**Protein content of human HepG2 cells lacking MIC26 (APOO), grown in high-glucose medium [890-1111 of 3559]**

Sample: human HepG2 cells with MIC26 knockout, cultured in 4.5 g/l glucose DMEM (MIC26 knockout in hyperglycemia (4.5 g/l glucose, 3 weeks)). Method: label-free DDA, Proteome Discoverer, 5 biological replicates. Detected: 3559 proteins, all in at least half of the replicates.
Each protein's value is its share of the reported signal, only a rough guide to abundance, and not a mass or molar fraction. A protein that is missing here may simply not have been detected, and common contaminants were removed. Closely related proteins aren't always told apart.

890. GRPEL1 – GrpE protein homolog 1, mitochondrial [130 ppm]
891. CDC37 – Hsp90 co-chaperone Cdc37 [130 ppm]
892. SART1 – U4/U6.U5 tri-snRNP-associated protein 1 [130 ppm]
893. BTF3 – Transcription factor BTF3 [130 ppm]
894. CARHSP1 – Calcium-regulated heat-stable protein 1 [130 ppm]
895. SEC23B – Protein transport protein Sec23B [130 ppm]
896. PDCD6IP – Programmed cell death 6-interacting protein [130 ppm]
897. NUCB1 – Nucleobindin-1 [120 ppm]
898. HMGCL – Hydroxymethylglutaryl-CoA lyase, mitochondrial [120 ppm]
899. DNAJB11 – DnaJ homolog subfamily B member 11 [120 ppm]
900. MRPL43 – Large ribosomal subunit protein mL43 [120 ppm]
901. GK – Glycerol kinase [120 ppm]
902. QDPR – Dihydropteridine reductase [120 ppm]
903. NDUFA13 – NADH dehydrogenase [ubiquinone] 1 alpha subcomplex subunit 13 [120 ppm]
904. RPS29 – Small ribosomal subunit protein uS14 [120 ppm]
905. BUB3 – Mitotic checkpoint protein BUB3 [120 ppm]
906. SMC1A – Structural maintenance of chromosomes protein 1A [120 ppm]
907. AHSA1 – Activator of 90 kDa heat shock protein ATPase homolog 1 [120 ppm]
908. MRPS30 – Large ribosomal subunit protein mL65 [120 ppm]
909. HMOX2 – Heme oxygenase 2 [120 ppm]
910. LGALS3 – Galectin-3 [120 ppm]
911. RAB1B – Ras-related protein Rab-1B [120 ppm]
912. AFDN – Afadin [120 ppm]
913. TOMM34 – Mitochondrial import receptor subunit TOM34 [120 ppm]
914. RMI2 – RecQ-mediated genome instability protein 2 [120 ppm]
915. PAFAH1B3 – Platelet-activating factor acetylhydrolase IB subunit alpha1 [120 ppm]
916. ZNF326 – DBIRD complex subunit ZNF326 [120 ppm]
917. PQBP1 – Polyglutamine-binding protein 1 [120 ppm]
918. LRPAP1 – Alpha-2-macroglobulin receptor-associated protein [120 ppm]
919. RTN4 – Reticulon-4 [120 ppm]
920. CAND1 – Cullin-associated NEDD8-dissociated protein 1 [120 ppm]
921. HIBADH – 3-hydroxyisobutyrate dehydrogenase, mitochondrial [120 ppm]
922. WTAP – Pre-mRNA-splicing regulator WTAP [120 ppm]
923. FXR1 – RNA-binding protein FXR1 [120 ppm]
924. SARS1 – Serine--tRNA ligase, cytoplasmic [120 ppm]
925. KPNA2 – Importin subunit alpha-1 [120 ppm]
926. RPS13 – Small ribosomal subunit protein uS15 [120 ppm]
927. ALDOC – Fructose-bisphosphate aldolase C [120 ppm]
928. ACTR3 – Actin-related protein 3 [120 ppm]
929. PDF – Peptide deformylase, mitochondrial [120 ppm]
930. RALB – Ras-related protein Ral-B [120 ppm]
931. RPS9 – Small ribosomal subunit protein uS4 [120 ppm]
932. DDRGK1 – DDRGK domain-containing protein 1 [120 ppm]
933. OGDH – 2-oxoglutarate dehydrogenase complex component E1 [120 ppm]
934. JUP – Junction plakoglobin [120 ppm]
935. EXOSC4 – Exosome complex component RRP41 [120 ppm]
936. RBM25 – RNA-binding protein 25 [120 ppm]
937. HNRNPUL2 – Heterogeneous nuclear ribonucleoprotein U-like protein 2 [120 ppm]
938. MRPS22 – Small ribosomal subunit protein mS22 [120 ppm]
939. YES1 – Tyrosine-protein kinase Yes [120 ppm]
940. RHOA – Transforming protein RhoA [110 ppm]
941. NDUFV1 – NADH dehydrogenase [ubiquinone] flavoprotein 1, mitochondrial [110 ppm]
942. DIABLO – Diablo IAP-binding mitochondrial protein [110 ppm]
943. FEN1 – Flap endonuclease 1 [110 ppm]
944. PCBD1 – Pterin-4-alpha-carbinolamine dehydratase [110 ppm]
945. MORC1 – MORC family CW-type zinc finger protein 1 [110 ppm]
946. NUCKS1 – Nuclear ubiquitous casein and cyclin-dependent kinase substrate 1 [110 ppm]
947. A1CF – APOBEC1 complementation factor [110 ppm]
948. PRKACA – cAMP-dependent protein kinase catalytic subunit alpha [110 ppm]
949. MRPL13 – Large ribosomal subunit protein uL13m [110 ppm]
950. TXNDC17 – Thioredoxin domain-containing protein 17 [110 ppm]
951. TMED9 – Transmembrane emp24 domain-containing protein 9 [110 ppm]
952. EIF1 – Eukaryotic translation initiation factor 1 [110 ppm]
953. ACY1 – Aminoacylase-1 [110 ppm]
954. ATP5F1C – ATP synthase F(1) complex subunit gamma, mitochondrial [110 ppm]
955. RBM4 – RNA-binding protein 4 [110 ppm]
956. GDF15 – Growth/differentiation factor 15 [110 ppm]
957. DNAJA3 – DnaJ homolog subfamily A member 3, mitochondrial [110 ppm]
958. NUDT5 – ADP-sugar pyrophosphatase [110 ppm]
959. SH3GL1 – Endophilin-A2 [110 ppm]
960. ACSF2 – Medium-chain acyl-CoA ligase ACSF2, mitochondrial [110 ppm]
961. FAHD1 – Oxaloacetate tautomerase FAHD1, mitochondrial [110 ppm]
962. PHPT1 – 14 kDa phosphohistidine phosphatase [110 ppm]
963. PES1 – Pescadillo homolog [110 ppm]
964. SSR4 – Translocon-associated protein subunit delta [110 ppm]
965. RPS5 – Small ribosomal subunit protein uS7 [110 ppm]
966. RPL19 – Large ribosomal subunit protein eL19 [110 ppm]
967. MARCKS – Myristoylated alanine-rich C-kinase substrate [110 ppm]
968. SNX3 – Sorting nexin-3 [110 ppm]
969. PSMD7 – 26S proteasome non-ATPase regulatory subunit 7 [110 ppm]
970. UBE2V2 – Ubiquitin-conjugating enzyme E2 variant 2 [110 ppm]
971. MYL12B – Myosin regulatory light chain 12B [110 ppm]
972. USO1 – General vesicular transport factor p115 [110 ppm]
973. PAPSS1 – Bifunctional 3'-phosphoadenosine 5'-phosphosulfate synthase 1 [110 ppm]
974. MRPS26 – Small ribosomal subunit protein mS26 [110 ppm]
975. CIRBP – Cold-inducible RNA-binding protein [110 ppm]
976. NDUFS8 – NADH dehydrogenase [ubiquinone] iron-sulfur protein 8, mitochondrial [110 ppm]
977. GORASP2 – Golgi reassembly-stacking protein 2 [110 ppm]
978. GCSH – Glycine cleavage system H protein, mitochondrial [110 ppm]
979. ACAA1 – 3-ketoacyl-CoA thiolase, peroxisomal [110 ppm]
980. USP14 – Ubiquitin carboxyl-terminal hydrolase 14 [110 ppm]
981. LYPLA2 – Acyl-protein thioesterase 2 [110 ppm]
982. FIP1L1 – Pre-mRNA 3'-end-processing factor FIP1 [110 ppm]
983. ASNS – Asparagine synthetase [glutamine-hydrolyzing] [110 ppm]
984. PRKAR1A – cAMP-dependent protein kinase type I-alpha regulatory subunit [110 ppm]
985. NMT1 – Glycylpeptide N-tetradecanoyltransferase 1 [110 ppm]
986. CPSF7 – Cleavage and polyadenylation specificity factor subunit 7 [110 ppm]
987. PEG10 – Retrotransposon-derived protein PEG10 [110 ppm]
988. PPA1 – Inorganic pyrophosphatase [110 ppm]
989. PELP1 – Proline-, glutamic acid- and leucine-rich protein 1 [110 ppm]
990. GAA – Lysosomal alpha-glucosidase [110 ppm]
991. ST6GAL1 – Beta-galactoside alpha-2,6-sialyltransferase 1 [110 ppm]
992. RPL28 – Large ribosomal subunit protein eL28 [110 ppm]
993. EIF3L – Eukaryotic translation initiation factor 3 subunit L [110 ppm]
994. PGM3 – Phosphoacetylglucosamine mutase [110 ppm]
995. GPHN – Gephyrin [110 ppm]
996. PSMA2 – Proteasome subunit alpha type-2 [110 ppm]
997. AIMP2 – Aminoacyl tRNA synthase complex-interacting multifunctional protein 2 [100 ppm]
998. SRSF11 – Serine/arginine-rich splicing factor 11 [100 ppm]
999. ATP6V1E1 – V-type proton ATPase subunit E 1 [100 ppm]
1000. HMGN4 – High mobility group nucleosome-binding domain-containing protein 4 [100 ppm]
1001. EEF1E1 – Eukaryotic translation elongation factor 1 epsilon-1 [100 ppm]
1002. DNAJA2 – DnaJ homolog subfamily A member 2 [100 ppm]
1003. PDHX – Pyruvate dehydrogenase protein X component, mitochondrial [100 ppm]
1004. DDX23 – Probable ATP-dependent RNA helicase DDX23 [100 ppm]
1005. TMED5 – Transmembrane emp24 domain-containing protein 5 [100 ppm]
1006. UQCRB – Cytochrome b-c1 complex subunit 7 [100 ppm]
1007. CPVL – Probable serine carboxypeptidase CPVL [100 ppm]
1008. NCLN – BOS complex subunit NCLN [100 ppm]
1009. PIPOX – Peroxisomal sarcosine oxidase [100 ppm]
1010. TECR – Very-long-chain enoyl-CoA reductase [100 ppm]
1011. EXOSC6 – Exosome complex component MTR3 [100 ppm]
1012. USP5 – Ubiquitin carboxyl-terminal hydrolase 5 [100 ppm]
1013. SRSF5 – Serine/arginine-rich splicing factor 5 [100 ppm]
1014. FAU – Ubiquitin-like FUBI-ribosomal protein eS30 fusion protein [100 ppm]
1015. EIF3D – Eukaryotic translation initiation factor 3 subunit D [100 ppm]
1016. ZCCHC3 – Zinc finger CCHC domain-containing protein 3 [100 ppm]
1017. DDX47 – Probable ATP-dependent RNA helicase DDX47 [100 ppm]
1018. UQCRFS1 – Cytochrome b-c1 complex subunit Rieske, mitochondrial [100 ppm]
1019. SNRNP40 – U5 small nuclear ribonucleoprotein 40 kDa protein [100 ppm]
1020. HSPH1 – Heat shock protein 105 kDa [100 ppm]
1021. MRPS18B – Small ribosomal subunit protein mS40 [100 ppm]
1022. DAZAP1 – DAZ-associated protein 1 [100 ppm]
1023. GNA13 – Guanine nucleotide-binding protein subunit alpha-13 [100 ppm]
1024. SEPTIN2 – Septin-2 [100 ppm]
1025. NDUFS3 – NADH dehydrogenase [ubiquinone] iron-sulfur protein 3, mitochondrial [100 ppm]
1026. NUP35 – Nucleoporin NUP35 [100 ppm]
1027. ITPA – Inosine triphosphate pyrophosphatase [100 ppm]
1028. RIDA – 2-iminobutanoate/2-iminopropanoate deaminase [100 ppm]
1029. EIF3G – Eukaryotic translation initiation factor 3 subunit G [100 ppm]
1030. PDXK – Pyridoxal kinase [100 ppm]
1031. HDGFL2 – Hepatoma-derived growth factor-related protein 2 [100 ppm]
1032. HMGA2 – High mobility group protein HMGI-C [100 ppm]
1033. SRC – Proto-oncogene tyrosine-protein kinase Src [100 ppm]
1034. RPL36 – Large ribosomal subunit protein eL36 [100 ppm]
1035. SNX5 – Sorting nexin-5 [100 ppm]
1036. RAB11B – Ras-related protein Rab-11B [100 ppm]
1037. EIF2A – Eukaryotic translation initiation factor 2A [99 ppm]
1038. CNN3 – Calponin-3 [99 ppm]
1039. PLS3 – Plastin-3 [99 ppm]
1040. CLPX – ATP-dependent clpX-like chaperone, mitochondrial [99 ppm]
1041. AKR1C3 – Aldo-keto reductase family 1 member C3 [99 ppm]
1042. SSR3 – Translocon-associated protein subunit gamma [99 ppm]
1043. ZC3H18 – Zinc finger CCCH domain-containing protein 18 [99 ppm]
1044. NDUFA8 – NADH dehydrogenase [ubiquinone] 1 alpha subcomplex subunit 8 [98 ppm]
1045. MIA3 – Transport and Golgi organization protein 1 homolog [98 ppm]
1046. CHD4 – Chromodomain-helicase-DNA-binding protein 4 [98 ppm]
1047. NOP2 – 28S rRNA (cytosine(4447)-C(5))-methyltransferase [98 ppm]
1048. SARDH – Sarcosine dehydrogenase, mitochondrial [98 ppm]
1049. CAPZA2 – F-actin-capping protein subunit alpha-2 [98 ppm]
1050. SEC24C – Protein transport protein Sec24C [97 ppm]
1051. SNRPD1 – Small nuclear ribonucleoprotein Sm D1 [97 ppm]
1052. HDAC1 – Histone deacetylase 1 [97 ppm]
1053. RAB6A – Ras-related protein Rab-6A [97 ppm]
1054. SPR – Sepiapterin reductase [97 ppm]
1055. NUCB2 – Nucleobindin-2 [96 ppm]
1056. DDI2 – Protein DDI1 homolog 2 [96 ppm]
1057. GLOD4 – Glyoxalase domain-containing protein 4 [96 ppm]
1058. PSMC5 – 26S proteasome regulatory subunit 8 [96 ppm]
1059. VPS35 – Vacuolar protein sorting-associated protein 35 [96 ppm]
1060. MTREX – Exosome RNA helicase MTR4 [96 ppm]
1061. HIBCH – 3-hydroxyisobutyryl-CoA hydrolase, mitochondrial [96 ppm]
1062. TPP1 – Tripeptidyl-peptidase 1 [95 ppm]
1063. PRPSAP1 – Phosphoribosyl pyrophosphate synthase-associated protein 1 [95 ppm]
1064. MCM6 – DNA replication licensing factor MCM6 [95 ppm]
1065. MACROH2A2 – Core histone macro-H2A.2 [95 ppm]
1066. MRPL38 – Large ribosomal subunit protein mL38 [94 ppm]
1067. UGT2A3 – UDP-glucuronosyltransferase 2A3 [94 ppm]
1068. NDUFS2 – NADH dehydrogenase [ubiquinone] iron-sulfur protein 2, mitochondrial [94 ppm]
1069. EBNA1BP2 – Probable rRNA-processing protein EBP2 [94 ppm]
1070. PCYT2 – Ethanolamine-phosphate cytidylyltransferase [94 ppm]
1071. AGR2 – Anterior gradient protein 2 homolog [94 ppm]
1072. NECTIN2 – Nectin-2 [94 ppm]
1073. PRRC2A – Protein PRRC2A [94 ppm]
1074. DFFA – DNA fragmentation factor subunit alpha [93 ppm]
1075. SMARCE1 – SWI/SNF-related matrix-associated actin-dependent regulator of chromatin subfamily E member 1 [93 ppm]
1076. SDF2L1 – Stromal cell-derived factor 2-like protein 1 [93 ppm]
1077. ACTG1 – Actin, cytoplasmic 2 [93 ppm]
1078. POLRMT – DNA-directed RNA polymerase, mitochondrial [93 ppm]
1079. DUSP9 – Dual specificity protein phosphatase 9 [93 ppm]
1080. POLR2B – DNA-directed RNA polymerase II subunit RPB2 [93 ppm]
1081. CRKL – Crk-like protein [92 ppm]
1082. PRPF40A – Pre-mRNA-processing factor 40 homolog A [92 ppm]
1083. SMCHD1 – Structural maintenance of chromosomes flexible hinge domain-containing protein 1 [92 ppm]
1084. FTSJ3 – pre-rRNA 2'-O-ribose RNA methyltransferase FTSJ3 [92 ppm]
1085. LAMA5 – Laminin subunit alpha-5 [92 ppm]
1086. TBCA – Tubulin-specific chaperone A [92 ppm]
1087. PREB – Guanine nucleotide-exchange factor SEC12 [92 ppm]
1088. VASP – Vasodilator-stimulated phosphoprotein [92 ppm]
1089. MRPL21 – Large ribosomal subunit protein bL21m [92 ppm]
1090. FLOT2 – Flotillin-2 [91 ppm]
1091. TMOD3 – Tropomodulin-3 [91 ppm]
1092. EIF3B – Eukaryotic translation initiation factor 3 subunit B [91 ppm]
1093. EIF3H – Eukaryotic translation initiation factor 3 subunit H [91 ppm]
1094. VTA1 – Vacuolar protein sorting-associated protein VTA1 homolog [91 ppm]
1095. CALD1 – Caldesmon [91 ppm]
1096. GSN – Gelsolin [91 ppm]
1097. CAMSAP3 – Calmodulin-regulated spectrin-associated protein 3 [91 ppm]
1098. TBL2 – Transducin beta-like protein 2 [91 ppm]
1099. GPD1 – Glycerol-3-phosphate dehydrogenase [NAD(+)], cytoplasmic [90 ppm]
1100. SAE1 – SUMO-activating enzyme subunit 1 [90 ppm]
1101. CD2AP – CD2-associated protein [90 ppm]
1102. RPL38 – Large ribosomal subunit protein eL38 [90 ppm]
1103. TOMM22 – Mitochondrial import receptor subunit TOM22 homolog [90 ppm]
1104. RBM3 – RNA-binding protein 3 [90 ppm]
1105. PACSIN3 – Protein kinase C and casein kinase substrate in neurons protein 3 [90 ppm]
1106. RBM17 – Splicing factor 45 [90 ppm]
1107. NPM3 – Nucleoplasmin-3 [89 ppm]
1108. ITGA2 – Integrin alpha-2 [89 ppm]
1109. HAGH – Hydroxyacylglutathione hydrolase, mitochondrial [89 ppm]
1110. PARD6B – Partitioning defective 6 homolog beta [89 ppm]
1111. MARCHF5 – E3 ubiquitin-protein ligase MARCHF5 [89 ppm]